## Gzmb (Granzyme B(G,H)) in Mus musculus

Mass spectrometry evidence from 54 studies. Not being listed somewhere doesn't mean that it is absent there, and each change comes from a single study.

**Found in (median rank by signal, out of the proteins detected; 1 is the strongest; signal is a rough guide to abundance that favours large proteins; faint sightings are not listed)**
cytotoxic T cells [no. 10 of 6600 (5 studies, 6 to 12)]
natural killer cells [no. 22 of 4600 (2 studies, 3 to 41)]
CD8+ T cells [no. 32 of 6600 (13 studies, middle half 20 to 180)]
γδT17 cells [no. 43 of 6100 (1 study)]
activated T cells [no. 28 of 2300 (1 study)]
mast cells [no. 100 of 6600 (1 study)]
activated splenocytes [no. 120 of 5000 (1 study)]
T-cell blasts [no. 150 of 4100 (1 study)]
induced regulatory T cells [no. 160 of 3800 (1 study)]
CD4+ T cells [no. 350 of 6600 (4 studies, 96 to 1300)]
lymph node T cells [no. 620 of 7000 (1 study)]
Th2 cells [no. 760 of 7200 (2 studies, 150 to 1400)]
Ba/F3 cells [no. 720 of 3900 (2 studies, 660 to 780)]
Th17 cells [no. 1300 of 6000 (1 study)]
blood myeloid cells [no. 1600 of 6000 (1 study)]
small intestine [no. 2000 of 6900 (1 study)]
small intestine epithelium [no. 1700 of 4900 (1 study)]
jejunum [no. 2400 of 7600 (2 studies, 1400 to 3500)]
intestinal crypts [no. 2300 of 4100 (1 study)]
blood basophils [no. 2200 of 3700 (1 study)]
intestine [no. 2800 of 4500 (3 studies, 580 to 2900)]
ileum [no. 3400 of 6100 (1 study)]
colon [no. 5200 of 8200 (2 studies, 4400 to 6100)]

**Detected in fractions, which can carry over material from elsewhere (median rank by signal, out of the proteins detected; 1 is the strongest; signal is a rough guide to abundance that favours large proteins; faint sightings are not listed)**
T-cell blasts, exosomes [no. 20 of 3100 (1 study)]
cytotoxic T cells, extracellular vesicles [no. 29 of 1500 (1 study)]
cytotoxic T cells, culture medium [no. 100 of 1000 (1 study)]
T-cell blasts, T-cell immunological synaptosomes [no. 260 of 3300 (1 study)]
placenta, extracellular vesicles [no. 220 of 1200 (1 study)]

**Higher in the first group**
splenic follicular B cells from mice, sorted and activated in culture with anti-IgM and IL-4 for 24 h | Myc knockout vs control | 2.9x (n=3)
B cells purified from lymph nodes of adult C57BL/6 mice | anti-CD40 + IL-4 (40 h) vs naive | quantified only in CD40 + IL-4 (n=3)
B cells purified from lymph nodes of adult C57BL/6 mice | anti-IgM + anti-CD40 + IL-4 (40 h) vs naive | quantified only in IgM + CD40 + IL-4 (n=3)
mouse Ba/F3 cells expressing FLT3-ITD with the insertion in the juxtamembrane domain | quizartinib (24 h) vs untreated | 1.6x (n=4)
primary CD4+ T cells from mice transduced with an empty vector | CD3/CD28 activation for 24 h vs non-stimulated, empty vector | 2.9x (n=4)
primary CD4+ T cells from mice transduced with an empty vector | CD3/CD28 activation for 48 h vs non-stimulated, empty vector | 4.5x (n=4)
CD8+ T cells from wild-type mice | CD3/CD28 stimulation for 48 h vs not stimulated, Foxk1 knockout | quantified only in KO 48 h (n=4)
cultured primary mouse mast cells | IL-4 vs untreated | 1.8x (n=4)
cultured primary mouse mast cells | IgE and IL-4 vs untreated | 2.3x (n=4)
cultured primary mouse mast cells | IL-4 and IL-33 vs untreated | 2.3x (n=4)
cultured primary mouse mast cells | IgE, IL-4 and IL-33 vs untreated | 2.2x (n=4)
in vitro differentiated Th17 T cells from mouse | Stat3 S727 mutant vs wild type | 32x (n=4)

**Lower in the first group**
primary CD4+ T cells from mice transduced with a Foxk1 vector vs primary CD4+ T cells from mice transduced with an empty vector | FOXK1 overexpression vs empty vector, both activated with CD3/CD28 for 24 h | 1.6x (n=4)
primary CD4+ T cells from mice transduced with a Foxk1 vector vs primary CD4+ T cells from mice transduced with an empty vector | FOXK1 overexpression vs empty vector, both activated with CD3/CD28 for 48 h | 1.8x (n=4)
CD8+ T cells from mouse spleen expanded ex vivo | CpG ODN 1668 vs vehicle control | 1.9x (n=5)
CD8 T cells sorted from lymph nodes of P14 TCR-transgenic mice after in vitro peptide stimulation | PD184352 (2 uM) vs no inhibitor, both GP33-stimulated for 24 h | 12x (n=3)
CD8+ T cells from wild-type mice | Foxk1 knockout vs wild type, CD3/CD28 stimulation for 24 h | 2.8x (n=4)
in vitro activated cytotoxic T lymphocytes from mouse, maintained in IL-2 | Usp30 knockout vs wild type, IL-2 maintained | 1.6x (n=4)
in vitro activated cytotoxic T lymphocytes from mouse, maintained in IL-2 | Usp30 knockout vs wild type, both restimulated with anti-CD3 for 4.5 h plus cycloheximide | 1.7x (n=4)
cytotoxic CD8+ T cells (CTL) generated in culture from P14 TCR-transgenic mouse lymphocytes | TCR restimulation (4 h) vs unstimulated | 2.4x (n=3)

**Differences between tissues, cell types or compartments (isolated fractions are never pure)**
Mus musculus T-cell blasts | exosomes vs parental cell lysate | 18x higher (n=3)
Mus musculus T-cell blasts | TIS vs parental cell lysate | 3.7x higher (n=3)
Mus musculus T-cell blasts | exosomes vs parental cell lysate | 3.2x higher (n=3)
Mus musculus T-cell blasts | CD8+ vs CD4+ T-cell blast lysate | 3x higher (n=3)